== PE 19:1 ==

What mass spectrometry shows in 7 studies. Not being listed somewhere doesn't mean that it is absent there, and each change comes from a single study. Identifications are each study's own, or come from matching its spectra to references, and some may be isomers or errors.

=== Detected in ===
sciatic nerve (Mus musculus)  2 studies
blood plasma (Homo sapiens)  1 study
GSC 8-11 cells (Homo sapiens)  1 study
retina (Mus musculus)  1 study
blood plasma (Mus musculus)  1 study
lung airways (Mus musculus)  1 study
blood plasma (Rattus norvegicus)  1 study
supraspinatus muscle (Rattus norvegicus)  1 study
distal colon (Rattus norvegicus)  1 study